Title: sodA, Superoxide dismutase, Pseudomonas putida

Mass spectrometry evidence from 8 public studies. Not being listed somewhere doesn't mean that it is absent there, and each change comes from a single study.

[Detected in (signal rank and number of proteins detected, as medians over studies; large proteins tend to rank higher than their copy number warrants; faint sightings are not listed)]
* cultured cells [rank 1100 of 2100 (7 studies, 540 to 2200)]

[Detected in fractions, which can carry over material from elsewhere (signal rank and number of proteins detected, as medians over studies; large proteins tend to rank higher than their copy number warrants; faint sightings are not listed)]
* cultured cells, membranes [rank 480 of 2400 (1 study)]

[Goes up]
* acetate vs glucose as carbon source — Pseudomonas putida KT2440 wild-type strain cultures — 2.5× (n=3)
* 48 h vs 8 h in deepwell plates — Pseudomonas putida KT2440 engineered strain 2595 — quantified only in deepwell 48 h (n=3)
* 48 h vs 8 h in tubes — Pseudomonas putida KT2440 engineered strain 2595 — quantified only in tube 48 h (n=3)
* acetate vs glucose as sole carbon source — rhamnolipid-producing Pseudomonas putida JAG1 (KT2440 derivative) cells grown in M9 mineral medium — 1.7× (n=5)

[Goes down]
* 2-aminoethylphosphonate as sole phosphorus source vs low phosphate — membrane-enriched fraction of cultured Pseudomonas putida BIRD-1 ΔaepXVW mutant cells — quantified only in low phosphate (n=3)
* isoprenol vs no isoprenol — Pseudomonas putida KT2440 strain HGL0640 cultured in M9 glucose medium — 8.1× (n=3)